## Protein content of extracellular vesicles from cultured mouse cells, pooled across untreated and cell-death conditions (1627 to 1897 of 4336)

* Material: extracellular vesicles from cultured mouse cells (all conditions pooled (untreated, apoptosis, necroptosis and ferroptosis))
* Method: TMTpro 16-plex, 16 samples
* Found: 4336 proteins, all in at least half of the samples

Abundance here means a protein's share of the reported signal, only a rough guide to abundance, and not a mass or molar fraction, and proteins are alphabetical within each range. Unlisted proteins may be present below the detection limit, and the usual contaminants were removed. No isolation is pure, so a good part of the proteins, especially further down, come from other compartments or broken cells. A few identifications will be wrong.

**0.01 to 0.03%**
* Acacb (Acetyl-CoA carboxylase 2) | usual location: mitochondrion
* Acat2 (Acetyl-CoA acetyltransferase, cytosolic) | usual location: cytoplasm and cytosol
* Actg1 (Actin, cytoplasmic 2) | usual location: cytoplasm and cytoskeleton
* Adam15 (Disintegrin and metalloproteinase domain-containing protein 15) | usual location: endomembrane system and cell junction
* Add3 (Gamma-adducin) | usual location: cytoplasm and cytoskeleton
* Adprh (ADP-ribosylhydrolase ARH1)
* Aim2 (Interferon-inducible protein AIM2) | usual location: cytoplasm and inflammasome
* Alad (Delta-aminolevulinic acid dehydratase) | usual location: cytoplasm and cytosol
* Anapc7 (Anaphase-promoting complex subunit 7) | usual location: cytoplasm and cytoskeleton
* Ankfy1 (Rabankyrin-5) | usual location: cytoplasm and endosome membrane
* Ankib1 (Ankyrin repeat and IBR domain-containing protein 1)
* Ap3s1 (AP-3 complex subunit sigma-1) | usual location: Golgi and cytoplasmic vesicle membrane
* Aplp2 (Amyloid beta precursor like protein 2) | usual location: cell membrane and nucleus
* Apobr (Apolipoprotein B receptor) | usual location: cell membrane
* Aprt (Adenine phosphoribosyltransferase) | usual location: cytoplasm
* Arhgap5 (Rho GTPase-activating protein 5) | usual location: cytoplasm and cell membrane
* Arhgef40 (Rho guanine nucleotide exchange factor 40) | usual location: cytoplasm
* Arl6 (ADP-ribosylation factor-like protein 6) | usual location: cell projection and cilium membrane
* Arl8a (ADP-ribosylation factor-like protein 8A) | usual location: late endosome membrane and lysosome
* Armc8 (Armadillo repeat-containing protein 8) | usual location: nucleus and cytoplasm
* Asah1 (Acid ceramidase) | usual location: lysosome and secreted
* Atp11c (Phospholipid-transporting ATPase 11C) | usual location: cell membrane and endoplasmic reticulum
* Atp6v0a2 (V-type proton ATPase 116 kDa subunit a 2) | usual location: cell membrane and endosome membrane
* Atp6v1d (V-type proton ATPase subunit D) | usual location: membrane and cytoplasmic vesicle
* Atp9b (Probable phospholipid-transporting ATPase IIB) | usual location: Golgi
* Bmp1 (Bone morphogenetic protein 1) | usual location: Golgi and secreted
* Brk1 (Protein BRICK1) | usual location: cytoplasm and cytoskeleton
* Bst2 (Bone marrow stromal antigen 2) | usual location: Golgi and cell membrane
* Cacybp (Calcyclin-binding protein) | usual location: nucleus and cytoplasm
* Camk1/Camk1d (Calcium/calmodulin-dependent protein kinase type 1) | usual location: cytoplasm and nucleus
* Camk2g (Calcium/calmodulin-dependent protein kinase type II subunit gamma) | usual location: sarcoplasmic reticulum membrane
* Capza2 (F-actin-capping protein subunit alpha-2)
* Casp3 (Caspase-3) | usual location: cytoplasm
* Cavin3 (Caveolae-associated protein 3) | usual location: cytoplasm and cytosol
* Cbx3 (Chromobox protein homolog 3) | usual location: nucleus
* Cdc5l (Cell division cycle 5-like protein) | usual location: nucleus and cytoplasm
* Cdc73 (Parafibromin) | usual location: nucleus
* Cdk18 (Cyclin-dependent kinase 18)
* Cdk9 (Cyclin-dependent kinase 9) | usual location: nucleus and cytoplasm
* Chlsn (Cholesin) | usual location: secreted
* Cldnd1 (Claudin domain-containing protein 1) | usual location: cell junction and tight junction
* Cnnm3 (Metal transporter CNNM3) | usual location: cell membrane
* Cog7 (Conserved oligomeric Golgi complex subunit 7) | usual location: Golgi
* Col3a1 (Collagen alpha-1(III) chain) | usual location: secreted and extracellular space
* Col5a2 (Collagen alpha-2(V) chain) | usual location: secreted and extracellular space
* Copg2 (Coatomer subunit gamma-2) | usual location: cytoplasm and cytosol
* Cops2 (COP9 signalosome complex subunit 2) | usual location: cytoplasm and nucleus
* Cpne2 (Copine-2) | usual location: cytoplasm and nucleus
* Csnk2a2 (Casein kinase II subunit alpha') | usual location: nucleus and cytoplasm
* Ctdsp1 (Carboxy-terminal domain RNA polymerase II polypeptide A small phosphatase 1) | usual location: nucleus
* Ctnna1 (Catenin alpha-1) | usual location: cytoplasm and cytoskeleton
* Cul7 (Cullin-7) | usual location: cytoplasm and cytoskeleton
* Cux1 (Homeobox protein cut-like 1) | usual location: nucleus
* Ddr1 (Epithelial discoidin domain-containing receptor 1) | usual location: cell membrane
* Ddx41 (Probable ATP-dependent RNA helicase DDX41) | usual location: nucleus and cytoplasm
* Ddx56 (Probable ATP-dependent RNA helicase DDX56) | usual location: nucleus and nucleolus
* Def6 (Differentially expressed in FDCP 6) | usual location: cytoplasm and cell membrane
* Dennd1a (DENN domain-containing protein 1A) | usual location: cytoplasmic vesicle and clathrin-coated vesicle membrane
* Dhfr (Dihydrofolate reductase) | usual location: mitochondrion and cytoplasm
* Dhx37 (DEAH (Asp-Glu-Ala-His) box polypeptide 37)
* Dhx38 (Pre-mRNA-splicing factor ATP-dependent RNA helicase PRP16)
* Diaph3 (Protein diaphanous homolog 3) | usual location: cytoplasm and nucleus
* Dkc1 (H/ACA ribonucleoprotein complex subunit DKC1) | usual location: nucleus and nucleolus
* Dnajb2 (DnaJ homolog subfamily B member 2) | usual location: cytoplasm and nucleus
* Dnajc5 (DnaJ homolog subfamily C member 5) | usual location: cytoplasm and cytosol
* Dynll2 (Dynein light chain 2, cytoplasmic) | usual location: cytoplasm and cytoskeleton
* Efl1 (Elongation factor-like GTPase 1)
* Eif1 (Eukaryotic translation initiation factor 1) | usual location: cytoplasm
* Eif2ak2 (Interferon-induced, double-stranded RNA-activated protein kinase) | usual location: cytoplasm and nucleus
* Eml4 (Echinoderm microtubule-associated protein-like 4) | usual location: cytoplasm and cytoskeleton
* Enpp4 (Bis(5'-adenosyl)-triphosphatase enpp4) | usual location: cell membrane
* Ergic1 (Endoplasmic reticulum-Golgi intermediate compartment protein 1) | usual location: endoplasmic reticulum and Golgi
* Erp44 (Endoplasmic reticulum resident protein 44) | usual location: endoplasmic reticulum
* Esyt1 (Extended synaptotagmin-1) | usual location: endoplasmic reticulum and cell membrane
* Etfb (Electron transfer flavoprotein subunit beta) | usual location: mitochondrion
* Exoc8 (Exocyst complex component 8) | usual location: cytoplasm and perinuclear region
* Fermt2 (Fermitin family homolog 2) | usual location: cytoplasm and cell cortex
* Fkbp15 (FK506-binding protein 15) | usual location: cytoplasm and cell projection
* Fmnl2 (Formin-like protein 2)
* Fnta (Protein farnesyltransferase/geranylgeranyltransferase type-1 subunit alpha)
* Frg1 (Protein FRG1) | usual location: nucleus and cajal body
* Fxr2 (RNA-binding protein FXR2) | usual location: cytoplasm and cytoplasmic ribonucleoprotein granule
* Galk1 (Galactokinase)
* Gatad2b (Transcriptional repressor p66-beta) | usual location: nucleus and chromosome
* Gdf15 (Growth/differentiation factor 15) | usual location: secreted
* Glmp (Glycosylated lysosomal membrane protein) | usual location: lysosome
* Glud1 (Glutamate dehydrogenase 1, mitochondrial) | usual location: mitochondrion and endoplasmic reticulum
* Gne (Bifunctional UDP-N-acetylglucosamine 2-epimerase/N-acetylmannosamine kinase) | usual location: cytoplasm and cytosol
* Golim4 (Golgi integral membrane protein 4) | usual location: Golgi and endosome membrane
* Gsr (Glutathione reductase, mitochondrial) | usual location: mitochondrion and cytoplasm
* H1-3 (Histone H1.3) | usual location: nucleus and chromosome
* Hadha (Trifunctional enzyme subunit alpha, mitochondrial) | usual location: mitochondrion
* Hars1 (Histidine--tRNA ligase, cytoplasmic) | usual location: cytoplasm
* Haus7 (HAUS augmin-like complex subunit 7) | usual location: cytoplasm and cytoskeleton
* Hcfc1 (Host cell factor 1) | usual location: nucleus and cytoplasm
* Heatr1 (HEAT repeat-containing protein 1)
* Heatr5b (HEAT repeat-containing protein 5B) | usual location: cytoplasm and perinuclear region
* Hmgb1 (High mobility group protein B1) | usual location: nucleus and cytoplasm
* Hspb8 (Heat shock protein beta-8) | usual location: cytoplasm and nucleus
* Hspe1 (10 kDa heat shock protein, mitochondrial) | usual location: mitochondrion
* Idh3a (Isocitrate dehydrogenase [NAD] subunit alpha, mitochondrial) | usual location: mitochondrion
* Impdh1 (Inosine-5'-monophosphate dehydrogenase 1) | usual location: cytoplasm and nucleus
* Inf2 (Inverted formin-2) | usual location: cytoplasm and perinuclear region
* Ints1 (Integrator complex subunit 1) | usual location: nucleus
* Iqsec2 (IQ motif and SEC7 domain-containing protein 2) | usual location: cytoplasm
* Itga3 (Integrin alpha-3) | usual location: cell membrane and cell projection
* Itgb1bp1 (Integrin beta-1-binding protein 1) | usual location: nucleus and cytoplasm
* Kdelr3/Kdelr2/Kdelr1 (ER lumen protein-retaining receptor 3) | usual location: endoplasmic reticulum and Golgi
* Kifap3 (Kinesin-associated protein 3)
* Kpna2 (Importin subunit alpha-1) | usual location: cytoplasm and nucleus
* Lamtor1 (Ragulator complex protein LAMTOR1) | usual location: lysosome and late endosome membrane
* Lamtor2 (Ragulator complex protein LAMTOR2) | usual location: late endosome membrane and lysosome
* Larp7 (La-related protein 7) | usual location: nucleus and nucleoplasm
* Ldah (Lipid droplet-associated hydrolase) | usual location: lipid droplet and endoplasmic reticulum
* Ldhb (L-lactate dehydrogenase B chain) | usual location: cytoplasm and mitochondrion
* Lin7c (Protein lin-7 homolog C) | usual location: cell membrane and basolateral cell membrane
* Lsm4 (U6 snRNA-associated Sm-like protein LSm4) | usual location: nucleus
* Ly6c1/Ly6c2 (Lymphocyte antigen 6C1) | usual location: cell membrane
* Maged1 (Melanoma-associated antigen D1) | usual location: nucleus and cytoplasm
* Map2k4 (Dual specificity mitogen-activated protein kinase kinase 4) | usual location: cytoplasm and nucleus
* Mapkapk2 (MAP kinase-activated protein kinase 2) | usual location: cytoplasm and nucleus
* Mapre2 (Microtubule-associated protein RP/EB family member 2) | usual location: cytoplasm and cytoskeleton
* Mbnl1/Mbnl2 (Muscleblind-like protein 1) | usual location: nucleus and cytoplasm
* Mcc (Mutated in colorectal cancers)
* Melk (Maternal embryonic leucine zipper kinase) | usual location: cell membrane
* Memo1 (Protein MEMO1)
* Metap1 (Methionine aminopeptidase 1) | usual location: cytoplasm
* Mettl13 (eEF1A lysine and N-terminal methyltransferase) | usual location: cytoplasm and nucleus
* Mgat1 (Alpha-1,3-mannosyl-glycoprotein 2-beta-N-acetylglucosaminyltransferase) | usual location: Golgi and cytoplasm
* Mki67 (Proliferation marker protein Ki-67) | usual location: chromosome and nucleus
* Mrgprf (Mas-related G-protein coupled receptor member F) | usual location: cell membrane
* Mtmr1 (Phosphatidylinositol-3-phosphate phosphatase MTMR1) | usual location: cell membrane and cytoplasm
* Mtmr10 (Myotubularin-related protein 10)
* Mtx2 (Metaxin-2) | usual location: mitochondrion
* Mvb12b (Multivesicular body subunit 12B) | usual location: endosome and late endosome membrane
* Mvk (Mevalonate kinase) | usual location: cytoplasm and peroxisome
* Naa40 (N-alpha-acetyltransferase 40) | usual location: cytoplasm and nucleus
* Ndufa4 (Cytochrome c oxidase subunit NDUFA4) | usual location: mitochondrion
* Nek7 (Serine/threonine-protein kinase Nek7) | usual location: nucleus and cytoplasm
* Nol10 (Nucleolar protein 10) | usual location: nucleus and nucleolus
* Nop16 (Nucleolar protein 16) | usual location: nucleus and nucleolus
* Nop9 (Nucleolar protein 9)
* Npr2 (Atrial natriuretic peptide receptor 2) | usual location: cell membrane
* Nsdhl (Sterol-4-alpha-carboxylate 3-dehydrogenase, decarboxylating) | usual location: endoplasmic reticulum and lipid droplet
* Nudcd2 (NudC domain-containing protein 2) | usual location: chromosome and centromere
* Nudt21 (Cleavage and polyadenylation specificity factor subunit 5) | usual location: nucleus and cytoplasm
* Nxf1 (Nuclear RNA export factor 1) | usual location: nucleus and nucleoplasm
* Pabpn1 (Polyadenylate-binding protein 2) | usual location: cytoplasm and nucleus
* Paf1 (RNA polymerase II-associated factor 1 homolog) | usual location: nucleus
* Pak2 (Serine/threonine-protein kinase PAK 2) | usual location: cytoplasm and nucleus
* Pank4 (4'-phosphopantetheine phosphatase) | usual location: cytoplasm
* Pcid2 (PCI domain-containing protein 2) | usual location: cytoplasm and nucleus
* Pfdn1 (Prefoldin subunit 1)
* Pfdn6 (Prefoldin subunit 6)
* Pik3cb (Phosphatidylinositol 4,5-bisphosphate 3-kinase catalytic subunit beta isoform) | usual location: cytoplasm and nucleus
* Pip4p2 (Type 2 phosphatidylinositol 4,5-bisphosphate 4-phosphatase) | usual location: late endosome membrane and lysosome
* Plp2 (Proteolipid protein 2) | usual location: membrane
* Polr1a (DNA-directed RNA polymerase I subunit RPA1) | usual location: nucleus and nucleolus
* Ppat (Amidophosphoribosyltransferase)
* Ppm1f (Protein phosphatase 1F)
* Ppp1r12a (Protein phosphatase 1 regulatory subunit 12A) | usual location: cytoplasm and cytoskeleton
* Ppp1r18 (Phostensin) | usual location: cytoplasm and cytoskeleton
* Ppp2r5d (Serine/threonine-protein phosphatase 2A 56 kDa regulatory subunit)
* Prkag2 (5'-AMP-activated protein kinase subunit gamma-2)
* Prkra (Interferon-inducible double-stranded RNA-dependent protein kinase activator A) | usual location: cytoplasm and perinuclear region
* Psen1 (Presenilin-1) | usual location: endoplasmic reticulum and Golgi
* Psmb4 (Proteasome subunit beta type-4) | usual location: cytoplasm and nucleus
* Psmd7 (26S proteasome non-ATPase regulatory subunit 7)
* Psme1 (Proteasome activator complex subunit 1)
* Ptpn11 (Tyrosine-protein phosphatase non-receptor type 11) | usual location: cytoplasm
* Pum1 (Pumilio homolog 1) | usual location: cytoplasm and p-body
* Qdpr (Dihydropteridine reductase)
* Qki (KH domain-containing RNA-binding protein QKI) | usual location: cytoplasm and nucleus
* Rab13 (Ras-related protein Rab-13) | usual location: cell membrane and cytoplasmic vesicle membrane
* Rab5a (Ras-related protein Rab-5A) | usual location: cell membrane and early endosome membrane
* Rabgap1 (Rab GTPase-activating protein 1) | usual location: cytoplasm and cytosol
* Rad23b (UV excision repair protein RAD23 homolog B) | usual location: nucleus and cytoplasm
* Rasa1 (Ras GTPase-activating protein 1)
* Rassf1 (Ras association domain-containing protein 1) | usual location: cytoplasm and cytoskeleton
* Rbm17 (Splicing factor 45) | usual location: nucleus
* Rbm26 (RNA-binding protein 26)
* Rbm28 (RNA-binding protein 28) | usual location: nucleus and nucleolus
* Riok1 (Serine/threonine-protein kinase RIO1) | usual location: cytoplasm and cytosol
* Ripor1 (Rho family-interacting cell polarization regulator 1) | usual location: cytoplasm and Golgi
* Rpa3 (Replication protein A 14 kDa subunit) | usual location: nucleus
* Rps21 (Small ribosomal subunit protein eS21) | usual location: cytoplasm and cytosol
* Rrs1 (Ribosome biogenesis regulatory protein homolog) | usual location: nucleus and nucleolus
* Rsl1d1 (Ribosomal L1 domain-containing protein 1) | usual location: nucleus and nucleolus
* Rsu1 (Ras suppressor protein 1)
* Rufy1 (RUN and FYVE domain-containing protein 1) | usual location: early endosome membrane
* Sacm1l (Phosphatidylinositol-3-phosphatase SAC1) | usual location: endoplasmic reticulum and Golgi
* Scaf4 (SR-related and CTD-associated factor 4) | usual location: nucleus
* Scamp1 (Secretory carrier-associated membrane protein 1) | usual location: Golgi and recycling endosome membrane
* Scamp2 (Secretory carrier-associated membrane protein 2) | usual location: Golgi and recycling endosome membrane
* Scamp4 (Secretory carrier-associated membrane protein 4) | usual location: membrane
* Sec24b (SEC24 homolog B, COPII coat complex component)
* Sema3a (Semaphorin-3A) | usual location: secreted
* Septin8 (Septin-8) | usual location: cytoplasm and cytoskeleton
* Sf3b6 (Splicing factor 3B subunit 6) | usual location: nucleus
* Skic8 (Superkiller complex protein 8) | usual location: nucleus and cytoplasm
* Slc12a9 (Solute carrier family 12 member 9) | usual location: cell membrane and lysosome
* Slc9a8 (Sodium/hydrogen exchanger 8) | usual location: Golgi and endosome
* Smn1 (Survival motor neuron protein) | usual location: nucleus and gem
* Smu1 (WD40 repeat-containing protein SMU1) | usual location: cytoplasm and nucleus
* Snap23 (Synaptosomal-associated protein 23) | usual location: cell membrane and synapse
* Snrpa1 (U2 small nuclear ribonucleoprotein A') | usual location: nucleus
* Snrpe (Small nuclear ribonucleoprotein E) | usual location: cytoplasm and cytosol
* Snu13 (NHP2-like protein 1) | usual location: nucleus and nucleolus
* Snx27 (Sorting nexin-27) | usual location: early endosome membrane and cytoplasm
* Sppl2a (Signal peptide peptidase-like 2A) | usual location: late endosome membrane and lysosome
* Stat3 (Signal transducer and activator of transcription 3) | usual location: cytoplasm and nucleus
* Stat5b/Stat5a (Signal transducer and activator of transcription 5B) | usual location: cytoplasm and nucleus
* Stk38 (Serine/threonine-protein kinase 38) | usual location: nucleus and cytoplasm
* Strbp (Spermatid perinuclear RNA-binding protein) | usual location: cytoplasm and cytoskeleton
* Strip1 (Striatin-interacting protein 1) | usual location: cytoplasm
* Stx2 (Syntaxin-2) | usual location: membrane
* Stx3 (Syntaxin-3) | usual location: membrane and photoreceptor inner segment
* Stx7 (Syntaxin-7) | usual location: early endosome membrane
* Suclg1 (Succinate--CoA ligase [ADP/GDP-forming] subunit alpha, mitochondrial) | usual location: mitochondrion
* Tanc1 (Protein TANC1) | usual location: postsynaptic density
* Tbc1d10a (TBC1 domain family member 10A) | usual location: cell projection and microvillus
* Tbca (Tubulin-specific chaperone A) | usual location: cytoplasm and cytoskeleton
* Tbk1 (Serine/threonine-protein kinase TBK1) | usual location: cytoplasm
* Tgoln1/Tgoln2 (Trans-Golgi network integral membrane protein 1) | usual location: cell membrane and Golgi
* Thg1l (Probable tRNA(His) guanylyltransferase) | usual location: cytoplasm and mitochondrion
* Tial1 (Nucleolysin TIAR) | usual location: nucleus and cytoplasm
* Tiprl (TIP41-like protein) | usual location: cytoplasm
* Tjp2 (Tight junction protein 2) | usual location: cell junction and adherens junction
* Tk1 (Thymidine kinase, cytosolic) | usual location: cytoplasm
* Tlr4 (Toll-like receptor 4) | usual location: cell membrane and early endosome
* Tmem106a (Transmembrane protein 106A) | usual location: cell membrane
* Tmem30a (Cell cycle control protein 50A) | usual location: membrane and cell membrane
* Tnks1bp1 (182 kDa tankyrase-1-binding protein) | usual location: nucleus and cytoplasm
* Tra2a (Transformer-2 protein homolog alpha) | usual location: nucleus
* Tradd (Tumor necrosis factor receptor type 1-associated DEATH domain protein) | usual location: nucleus and cytoplasm
* Trim26 (Tripartite motif-containing protein 26) | usual location: cytoplasm and nucleus
* Trim56 (E3 ubiquitin-protein ligase TRIM56) | usual location: cytoplasm
* Trip12 (E3 ubiquitin-protein ligase TRIP12) | usual location: nucleus and nucleoplasm
* Trmt1 (tRNA (guanine(26)-N(2))-dimethyltransferase) | usual location: mitochondrion and nucleus
* Trmt2a (tRNA (uracil-5-)-methyltransferase homolog A) | usual location: cytoplasm and cytosol
* Tsn (Translin) | usual location: cytoplasm and nucleus
* Ttc21b (Tetratricopeptide repeat protein 21B) | usual location: cytoplasm and cytoskeleton
* Ttyh2 (Protein tweety homolog 2) | usual location: cell membrane
* Tubb2a/Tubb2b (Tubulin beta-2A chain) | usual location: cytoplasm and cytoskeleton
* Txnrd1 (Thioredoxin reductase 1, cytoplasmic) | usual location: cytoplasm
* Uap1 (UDP-N-acetylhexosamine pyrophosphorylase) | usual location: cytoplasm and cytosol
* Uba5 (Ubiquitin-like modifier-activating enzyme 5) | usual location: cytoplasm and nucleus
* Ube2i (SUMO-conjugating enzyme UBC9) | usual location: nucleus and cytoplasm
* Ubl3 (Ubiquitin-like protein 3) | usual location: cell membrane
* Ubr2 (E3 ubiquitin-protein ligase UBR2) | usual location: nucleus and chromosome
* Uchl5 (Ubiquitin carboxyl-terminal hydrolase isozyme L5) | usual location: cytoplasm and nucleus
* Uevld (Ubiquitin-conjugating enzyme E2 variant 3)
* Ulbp1 (UL16 binding protein 1)
* Unc45a (Protein unc-45 homolog A) | usual location: cytoplasm and perinuclear region
* Upf2 (Regulator of nonsense transcripts 2) | usual location: cytoplasm and perinuclear region
* Upf3b (UPF3 regulator of nonsense transcripts homolog B (yeast))
* Usp16 (Ubiquitin carboxyl-terminal hydrolase 16) | usual location: nucleus and cytoplasm
* Usp24 (Ubiquitin carboxyl-terminal hydrolase 24)
* Utp14a (U3 small nucleolar RNA-associated protein 14 homolog A) | usual location: nucleus and nucleolus
* Vapa (Vesicle-associated membrane protein-associated protein A) | usual location: endoplasmic reticulum and cell membrane
* Vasp (Vasodilator-stimulated phosphoprotein) | usual location: cytoplasm and cytoskeleton
* Vcpip1 (Deubiquitinating protein VCPIP1) | usual location: nucleus and cytoplasm
* Wasl (Actin nucleation-promoting factor WASL) | usual location: cytoplasm and cytoskeleton
* Wdr6 (tRNA (34-2'-O)-methyltransferase regulator WDR6) | usual location: cytoplasm
* Wnk1 (Serine/threonine-protein kinase WNK1) | usual location: cytoplasm and nucleus
* Yipf3 (Protein YIPF3) | usual location: cell membrane and Golgi
* Zdhhc13 (Palmitoyltransferase ZDHHC13) | usual location: Golgi and cytoplasmic vesicle membrane
* Zranb2 (Zinc finger Ran-binding domain-containing protein 2) | usual location: nucleus

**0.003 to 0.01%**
* Apobec3 (DNA dC->dU-editing enzyme APOBEC-3) | usual location: cytoplasm
* Arhgap1 (Rho GTPase-activating protein 1) | usual location: cytoplasm
* Atp6ap1 (V-type proton ATPase subunit S1) | usual location: endoplasmic reticulum and cytoplasmic vesicle